Title: HECTD1, E3 ubiquitin-protein ligase HECTD1, Homo sapiens (entries 1 to 278 of 835)

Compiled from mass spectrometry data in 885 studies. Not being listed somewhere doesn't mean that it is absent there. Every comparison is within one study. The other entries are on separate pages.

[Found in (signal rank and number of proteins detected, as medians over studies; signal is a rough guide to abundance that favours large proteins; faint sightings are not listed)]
* patient-derived glioblastoma cells [rank 130 of 4100 (1 study)]
* LM2 cells [rank 270 of 7400 (1 study)]
* fibroblasts (Homo sapiens with Murine respirovirus) [rank 290 of 7300 (1 study)]
* A549 cells (Homo sapiens with Simian adenovirus Y25 with Severe acute respiratory syndrome coronavirus 2) [rank 350 of 6400 (1 study)]
* 1BR3-hTERT cells [rank 430 of 7400 (1 study)]
* CHME3 cells [rank 310 of 3800 (1 study)]
* OCI-Ly1 cells [rank 460 of 7900 (1 study)]
* foreskin fibroblasts [rank 440 of 7200 (1 study)]
* urothelial cells (Homo sapiens with BK polyomavirus) [rank 460 of 7500 (1 study)]
* ovarian clear cell carcinoma cells [rank 440 of 6100 (1 study)]
* urothelial cells [rank 490 of 7500 (1 study)]
* 1321N1 cells [rank 590 of 11000 (1 study)]
* KBM-7 cells [rank 500 of 7500 (1 study)]
* NCI-H1568 cells [rank 520 of 7200 (1 study)]
* MRC-5 cells (Homo sapiens with Simian adenovirus Y25 with Severe acute respiratory syndrome coronavirus 2) [rank 470 of 5900 (1 study)]
* SCC13 cells [rank 410 of 4400 (1 study)]
* A549-hACE2 cells (Homo sapiens with Severe acute respiratory syndrome coronavirus 2) [rank 540 of 6700 (1 study)]
* giant cell tumor of bone cells [rank 580 of 7000 (1 study)]
* embryoid bodies [rank 600 of 7200 (1 study)]
* A549-hACE2 cells [rank 580 of 6700 (1 study)]
* MDA-MB-231-LM2 cells [rank 530 of 5600 (1 study)]
* osteoblasts [rank 610 of 7100 (1 study)]
* kidney tubular epithelial cells [rank 760 of 9200 (1 study)]
* TEX cells [rank 670 of 6800 (1 study)]
* renal proximal tubular epithelial cells (Homo sapiens with BK polyomavirus) [rank 720 of 7500 (1 study)]
* renal proximal tubular epithelial cells [rank 730 of 7500 (1 study)]
* adipose-derived stem cells [rank 480 of 3100 (1 study)]
* HFFF-TERT fibroblasts (Homo sapiens with Vaccinia virus) [rank 730 of 6900 (2 studies, 390 to 1100)]
* hTERT RPE-1 cells [rank 750 of 7100 (3 studies, 200 to 1800)]
* osteosarcoma cells [rank 750 of 7100 (1 study)]
* SNU-423 cells [rank 750 of 6600 (1 study)]
* AGS cells [rank 670 of 5300 (3 studies, 590 to 1100)]
* HFFF-TERT fibroblasts [rank 770 of 6900 (2 studies, 430 to 1100)]
* HCCLM3 cells [rank 740 of 5800 (1 study)]
* MCF7 and T47D cells [rank 850 of 7400 (1 study)]
* HFFF2 cells [rank 810 of 6700 (1 study)]
* MEL202 R625G-DEG cells [rank 880 of 7900 (1 study)]
* THP-1 macrophages (Homo sapiens with Vaccinia virus) [rank 880 of 7200 (1 study)]
* D283 Med cells [rank 1000 of 9600 (1 study)]
* SNU-C5 cells (Homo sapiens with Escherichia coli) [rank 1100 of 9100 (1 study)]
* MelJuSo cells [rank 910 of 6700 (1 study)]
* cancer cell lines [rank 960 of 6900 (2 studies, 920 to 1000)]
* bone marrow stromal stem cells [rank 700 of 3700 (1 study)]
* Hep3B2.1-7 cells [rank 950 of 6600 (1 study)]
* mesangial cells [rank 970 of 6800 (1 study)]
* GSC456 glioblastoma stem cells [rank 980 of 7000 (1 study)]
* A549 cells (Homo sapiens with Influenza B virus) [rank 870 of 5300 (1 study)]
* mesenchymal stem cells [rank 1000 of 6900 (2 studies, 350 to 1700)]
* SNU-C5 cells [rank 1100 of 8000 (1 study)]
* LNCaP AI cells [rank 1000 of 6700 (1 study)]
* iPSC-derived neural cells [rank 1100 of 8300 (1 study)]
* BT-20 cells [rank 1100 of 8100 (1 study)]
* NCI-H929 cells [rank 1200 of 8500 (1 study)]
* SaOS-2 cells [rank 1100 of 7000 (1 study)]
* HFFF-TERT fibroblasts (Homo sapiens with Human betaherpesvirus 5) [rank 1100 of 7000 (2 studies, 780 to 1400)]
* SCaBER cells [rank 950 of 5400 (1 study)]
* iPSC-derived retinal pigment epithelium [rank 1100 of 7600 (1 study)]
* MRC-5 cells [rank 900 of 4700 (2 studies, 560 to 1200)]
* Huh7 cells (Homo sapiens with Severe acute respiratory syndrome coronavirus 2) [rank 1200 of 7600 (1 study)]
* Mast97 cells [rank 1300 of 8700 (1 study)]
* LM3 cells [rank 980 of 5300 (1 study)]
* esophagus [rank 1100 of 5800 (3 studies, 320 to 3000)]
* 293T cells (Homo sapiens with Severe acute respiratory syndrome coronavirus 2) [rank 1200 of 7600 (1 study)]
* Panc 10.05 cells [rank 1000 of 5500 (1 study)]
* 293T cells [rank 1200 of 7600 (1 study)]
* BJ-5ta cells [rank 1100 of 6400 (1 study)]
* TIG-3 cells [rank 1200 of 6700 (1 study)]
* bone marrow mesenchymal stem cells [rank 1100 of 5500 (2 studies, 520 to 1600)]
* pleura [rank 1100 of 5500 (1 study)]
* BT-549 cells [rank 1200 of 7000 (3 studies, 600 to 1700)]
* cultured breast cell line [rank 1200 of 6900 (1 study)]
* HaCaT cells [rank 1400 of 8400 (3 studies, 1200 to 3400)]
* organotypic epidermis [rank 1200 of 6700 (1 study)]
* MFM223 and MDA-MB-231 cells [rank 1200 of 6900 (1 study)]
* Huh7 cells (Homo sapiens with MERS coronavirus) [rank 1200 of 6900 (1 study)]
* HCT116 cells [rank 1100 of 5400 (32 studies, middle half 880 to 1600)]
* HFFF2 cells (Homo sapiens with Human betaherpesvirus 5) [rank 1200 of 6800 (1 study)]
* JJN-3 cells [rank 1400 of 8400 (1 study)]
* anterior lens capsule [rank 1100 of 5500 (1 study)]
* Huh7 cells (Homo sapiens with SARS coronavirus) [rank 1200 of 6500 (1 study)]
* HAP1 cells [rank 1300 of 7000 (12 studies, middle half 900 to 1900)]
* OE33 cells [rank 1200 of 5500 (1 study)]
* GAMG cells [rank 1300 of 7400 (1 study)]
* synovial membrane [rank 1300 of 7000 (1 study)]
* kidney organoids [rank 940 of 3500 (1 study)]
* RKO cells [rank 1200 of 5200 (7 studies, 100 to 1600)]
* OECM-1 cells [rank 1300 of 6700 (1 study)]
* HCT-15 cells [rank 1200 of 5400 (1 study)]
* MAST109 cells [rank 1500 of 8700 (1 study)]
* A673 cells [rank 1300 of 5900 (2 studies, 1200 to 1300)]
* liver spheroids [rank 1300 of 5900 (1 study)]
* HaCaT cells (Homo sapiens with Human alphaherpesvirus 1) [rank 1200 of 5800 (1 study)]
* bone marrow plasma cells [rank 1300 of 5900 (1 study)]
* induced pluripotent stem cells [rank 1500 of 7700 (14 studies, middle half 1300 to 2400)]
* NT2-D1 cells [rank 1200 of 4800 (1 study)]
* heart left ventricle [rank 1300 of 5500 (3 studies, 67 to 2500)]
* RC-K8 cells [rank 1500 of 7800 (1 study)]
* LS1034 cells [rank 1500 of 7900 (1 study)]
* lentoid bodies [rank 1600 of 8700 (1 study)]
* lung [rank 1600 of 8800 (3 studies, 1100 to 3100)]
* stratum corneum [rank 1000 of 3500 (1 study)]
* bronchial epithelial cells (Homo sapiens with Severe acute respiratory syndrome coronavirus 2) [rank 1300 of 5400 (1 study)]
* HFFF-TERT fibroblasts (Homo sapiens with human cytomegalovirus) [rank 1400 of 5800 (1 study)]
* A549-ACE2 cells [rank 1300 of 5700 (3 studies, 660 to 2100)]
* BT-474 cells [rank 1400 of 5800 (4 studies, 950 to 3400)]
* A549-ACE2 cells (Homo sapiens with Severe acute respiratory syndrome coronavirus 2) [rank 1400 of 5700 (3 studies, 540 to 2200)]
* DU145 cells [rank 1400 of 6200 (2 studies, 1000 to 1800)]
* fibroblasts (Homo sapiens with human cytomegalovirus) [rank 1500 of 6600 (1 study)]
* T24 cells [rank 1600 of 7700 (2 studies, 540 to 2700)]
* HEK293A cells [rank 1200 of 4400 (1 study)]
* NALM-6 cells [rank 1700 of 8100 (1 study)]
* SET-2 cells [rank 1400 of 5900 (1 study)]
* bronchial epithelial cells (Homo sapiens with Severe acute respiratory syndrome-related coronavirus) [rank 1400 of 5400 (1 study)]
* placenta barrier model [rank 1600 of 7000 (1 study)]
* A-498 cells [rank 1400 of 5300 (2 studies, 800 to 1900)]
* tumor pericytes [rank 1400 of 5600 (1 study)]
* Merkel cell carcinoma xenograft tumor (Homo sapiens with Mus musculus) [rank 2000 of 11000 (1 study)]
* H9 embryonic stem cells [rank 1300 of 4600 (1 study)]
* liver sinusoidal endothelial cells [rank 1600 of 6800 (1 study)]
* glioblastoma stem cells [rank 1100 of 3400 (1 study)]
* iPS cells [rank 1200 of 3800 (4 studies, 840 to 2200)]
* bronchial epithelial cells [rank 1400 of 5500 (1 study)]
* CHP-212 cells [rank 840 of 1900 (1 study)]
* cultured cancer cells [rank 1800 of 8300 (1 study)]
* cholangiocytes [rank 1700 of 7500 (1 study)]
* SUM159PT cells [rank 1500 of 5600 (5 studies, 640 to 3600)]
* T47D cells [rank 1500 of 5700 (4 studies, 840 to 2700)]
* synovial fibroblasts [rank 1500 of 6000 (1 study)]
* cancer-associated fibroblasts [rank 1600 of 6700 (2 studies, 720 to 2500)]
* Huh1 cells [rank 1500 of 5900 (2 studies, 280 to 2700)]
* OVCAR-8 cells [rank 1600 of 6300 (2 studies, 560 to 2600)]
* A549 cells (Homo sapiens with Severe acute respiratory syndrome coronavirus 2) [rank 1300 of 4500 (3 studies, 1100 to 1800)]
* SK-MEL-28 cells [rank 2100 of 11000 (1 study)]
* bone marrow mesenchymal stromal cells [rank 1500 of 5800 (1 study)]
* low-grade serous ovarian cancer cells [rank 1200 of 3400 (1 study)]
* UPMM3 cells [rank 1100 of 3200 (1 study)]
* Flp-In T-REx 293 cells [rank 1800 of 8300 (1 study)]
* A1847 cells [rank 1300 of 4400 (1 study)]
* Huh7 cells [rank 1700 of 7500 (8 studies, middle half 1300 to 2700)]
* head and neck squamous cell carcinoma tumor [rank 1900 of 9200 (1 study)]
* 92-1 cells [rank 1100 of 2900 (1 study)]
* H226 cells [rank 1100 of 3100 (1 study)]
* CD8+ T cells [rank 1000 of 2600 (1 study)]
* HK-2 cells (Homo sapiens with Severe acute respiratory syndrome coronavirus 2) [rank 1400 of 4300 (1 study)]
* embryonic stem cells [rank 1800 of 7200 (5 studies, 460 to 4000)]
* brain endothelial cells [rank 1900 of 8500 (1 study)]
* OV81.2 cells [rank 1800 of 7200 (1 study)]
* pancreatic stellate cells [rank 1400 of 4200 (1 study)]
* UT-7 cells [rank 1600 of 5900 (1 study)]
* umbilical vein endothelial cells [rank 1600 of 5900 (3 studies, 1500 to 3700)]
* lung endothelial cells [rank 2000 of 8500 (1 study)]
* hepatic stellate cells [rank 1700 of 6400 (1 study)]
* iPSC-derived myoblasts [rank 1600 of 5700 (1 study)]
* aortic endothelial cells [rank 2000 of 8600 (1 study)]
* HEK293T cells [rank 1600 of 5600 (40 studies, middle half 1000 to 2300)]
* WM239A cells [rank 1900 of 7200 (1 study)]
* JSQ-3 cells [rank 1300 of 3300 (1 study)]
* iPSC-derived astrocytes (Homo sapiens with JC polyomavirus) [rank 1900 of 7600 (1 study)]
* iPSC-derived microglia [rank 1800 of 6700 (2 studies, 1200 to 2500)]
* cervical squamous cell carcinoma cells [rank 1800 of 6300 (1 study)]
* heart [rank 1400 of 4200 (1 study)]
* temporal cortex [rank 1500 of 4300 (1 study)]
* A549 cells [rank 1800 of 6700 (22 studies, middle half 1300 to 2400)]
* hepatic progenitor cells [rank 1300 of 3400 (1 study)]
* SW1990 cells [rank 1900 of 7000 (1 study)]
* bone marrow reticulocytes [rank 940 of 1700 (1 study)]
* myoblasts (Homo sapiens with Zika virus) [rank 1300 of 3300 (1 study)]
* kidney endothelial cells [rank 2100 of 8500 (1 study)]
* HEK293 cells [rank 1800 of 6000 (44 studies, middle half 1300 to 2200)]
* RD cells [rank 2000 of 7700 (2 studies, 1600 to 2400)]
* MDA-MB-231 cells [rank 1600 of 5100 (27 studies, middle half 850 to 2000)]
* glioma stem cells [rank 1900 of 7000 (3 studies, 920 to 1900)]
* U1 cells (Homo sapiens with Human immunodeficiency virus 1) [rank 1900 of 6400 (1 study)]
* PC-3 and PC-3M cells [rank 1200 of 2600 (1 study)]
* KCNR cells [rank 2200 of 8700 (1 study)]
* THP-1 macrophages [rank 1700 of 5500 (4 studies, 160 to 2800)]
* dermal microvascular endothelial cells [rank 1900 of 6700 (2 studies, 1600 to 2200)]
* SU-DIPGXIII cells [rank 1200 of 2600 (1 study)]
* midbrain organoids [rank 1900 of 6300 (1 study)]
* naive pluripotent stem cells [rank 1500 of 4300 (1 study)]
* MO3.13 cells [rank 1300 of 3200 (1 study)]
* skeletal muscle fibers [rank 1200 of 2400 (5 studies, 900 to 1400)]
* brain microvascular endothelial cells [rank 1600 of 4900 (5 studies, 1000 to 3000)]
* pancreatic tumor [rank 2100 of 8200 (2 studies, 1600 to 2700)]
* prefrontal cortex [rank 2200 of 8500 (1 study)]
* liver endothelial cells [rank 2200 of 8400 (1 study)]
* pericytes (Homo sapiens with Human immunodeficiency virus 1 with Severe acute respiratory syndrome coronavirus 2) [rank 1900 of 6500 (1 study)]
* cardiac endothelial cells [rank 2200 of 8400 (1 study)]
* PANC-1 cells [rank 2000 of 7200 (4 studies, 1500 to 4200)]
* UM-UC-3 cells [rank 1600 of 4100 (2 studies, 1100 to 2000)]
* LS180 cells [rank 2500 of 11000 (1 study)]
* retinal pigment epithelium [rank 2000 of 7100 (1 study)]
* Expi293F cells [rank 1400 of 3400 (1 study)]
* pericytes [rank 1900 of 6500 (1 study)]
* valve interstitial cells [rank 2100 of 7600 (1 study)]
* trophectoderm-like cells [rank 2300 of 8600 (1 study)]
* EA.hy926 cells [rank 2200 of 7900 (2 studies, 1900 to 2400)]
* pericytes (Homo sapiens with Severe acute respiratory syndrome coronavirus 2) [rank 2000 of 6500 (1 study)]
* meibomian gland carcinoma cells [rank 1500 of 3800 (1 study)]
* tumor [rank 1900 of 6200 (1 study)]
* U2OS cells [rank 2100 of 7400 (9 studies, middle half 1500 to 2900)]
* iPSC-derived neuronal cells [rank 2200 of 7600 (1 study)]
* T-REx-293 cells [rank 2100 of 7100 (2 studies, 940 to 3200)]
* ES-2 cells [rank 1700 of 4800 (1 study)]
* blood outgrowth endothelial cells [rank 2300 of 8300 (1 study)]
* NCI-H292 cells [rank 1900 of 6000 (1 study)]
* U937 cells [rank 1900 of 5800 (5 studies, 940 to 2700)]
* Hs 578T cells [rank 1900 of 5600 (2 studies, 690 to 3100)]
* KG-1a cells [rank 2000 of 6000 (1 study)]
* U-87 MG cells [rank 2300 of 7900 (2 studies, 1300 to 3200)]
* myoblasts [rank 1300 of 2700 (2 studies, 1300 to 1400)]
* dental pulp stem cells [rank 1700 of 4400 (1 study)]
* SKOV3-IP1 cells [rank 2000 of 6300 (1 study)]
* MM6 cells [rank 2000 of 5900 (1 study)]
* RPTEC/TERT1 cells [rank 1500 of 3300 (2 studies, 1400 to 1500)]
* C-28/I2 cells [rank 1600 of 3800 (1 study)]
* UPMM2 cells [rank 1400 of 3000 (1 study)]
* H4 cells [rank 1800 of 5100 (1 study)]
* SH-SY5Y cells [rank 2300 of 7500 (12 studies, middle half 1700 to 2700)]
* SD-1 cells [rank 2000 of 5700 (1 study)]
* hCMEC/D3 cells [rank 1900 of 5500 (2 studies, 1100 to 2800)]
* K029A cells [rank 2100 of 6600 (1 study)]
* MD55A3 cells [rank 2300 of 7700 (1 study)]
* ARPE-19 cells [rank 2100 of 6600 (2 studies, 1100 to 3100)]
* pancreatic stroma [rank 1900 of 5300 (1 study)]
* Flp-In 293 cells [rank 2300 of 7700 (1 study)]
* SK-MEL-147 cells [rank 2400 of 8000 (1 study)]
* trophectoderm stem cells [rank 1500 of 3000 (1 study)]
* skin fibroblasts [rank 1800 of 4400 (7 studies, 860 to 2700)]
* HT-1080 cells [rank 1800 of 4600 (4 studies, 420 to 3200)]
* RPE1 cells [rank 1700 of 3800 (4 studies, 780 to 2300)]
* LN-18 cells [rank 1300 of 2300 (1 study)]
* pluripotent stem cells [rank 2000 of 5600 (1 study)]
* dermal lymphatic endothelial cells [rank 1800 of 4600 (1 study)]
* NCI-H1975 cells [rank 2000 of 5500 (2 studies, 1600 to 2400)]
* QBI-293 cells [rank 2300 of 7000 (1 study)]
* CHLA-266 cells [rank 1400 of 2700 (1 study)]
* A549 cells (Homo sapiens with Influenza A virus) [rank 2300 of 7100 (4 studies, 1600 to 2700)]
* melanoma [rank 2300 of 7400 (2 studies, 2300 to 2400)]
* CD4+ T cells [rank 2000 of 5300 (2 studies, 790 to 3200)]
* NB1 cells [rank 2500 of 8300 (2 studies, 2000 to 2900)]
* NCI-H838 cells [rank 1500 of 3100 (1 study)]
* low-grade serous ovarian carcinoma cell lines [rank 2000 of 5500 (1 study)]
* HUVEC-CS cells [rank 2100 of 5900 (1 study)]
* NCI-H2030 cells [rank 2100 of 5600 (2 studies, 950 to 3200)]
* U251 cells [rank 2200 of 6600 (2 studies, 1400 to 3100)]
* SK-BR-3 cells [rank 2100 of 5700 (2 studies, 1100 to 3000)]
* PSN1 cells [rank 2600 of 8900 (1 study)]
* NB4 cells [rank 2100 of 6000 (1 study)]
* stem cell-derived cerebral organoids [rank 2100 of 5600 (1 study)]
* soleus muscle [rank 1900 of 4700 (2 studies)]
* Mono-Mac-6 cells [rank 2200 of 6000 (1 study)]
* HUVEC [rank 2300 of 6500 (5 studies, 1200 to 2800)]
* KGN cells [rank 1800 of 4100 (3 studies, 980 to 2400)]
* colon cancer cells [rank 2200 of 6100 (1 study)]
* Huh-7 Lunet cells [rank 1500 of 2700 (1 study)]
* endothelial cells [rank 1900 of 4300 (1 study)]
* SCC61 cells [rank 1600 of 3300 (1 study)]
* COR-L24 cells [rank 2600 of 8500 (1 study)]
* TT cells [rank 2600 of 8100 (1 study)]
* lymphoma cell lines [rank 2700 of 9100 (1 study)]
* aortic smooth muscle cells [rank 2100 of 5300 (1 study)]
* ML-2 cells [rank 2200 of 5800 (1 study)]
* MCF-7 cells [rank 2300 of 6400 (19 studies, middle half 1300 to 3300)]
* SK-OV-3 cells [rank 1900 of 4400 (4 studies, 1300 to 2800)]
* NCH82 cells [rank 1500 of 2600 (1 study)]
* intermediate monocytes [rank 1900 of 4100 (1 study)]
* N/TERT keratinocytes [rank 2000 of 4700 (1 study)]
* H1299 cells [rank 2500 of 7500 (2 studies, 2300 to 2700)]
* OCI-AML5 cells [rank 2200 of 5900 (1 study)]
* A549 cells (Homo sapiens with Human adenovirus C serotype 5) [rank 2200 of 5600 (1 study)]
* HPNE cells [rank 2000 of 4900 (1 study)]
* EOL-1 cells [rank 2200 of 5900 (1 study)]
* HPDE cells [rank 1500 of 2500 (1 study)]
* A549-ACE2 cells (Homo sapiens with Severe acute respiratory syndrome-related coronavirus) [rank 2200 of 5700 (1 study)]
* right atrium [rank 2100 of 5200 (2 studies, 1300 to 2900)]
* SQ20B cells [rank 1700 of 3200 (1 study)]
* neural stem cells [rank 2700 of 8400 (2 studies)]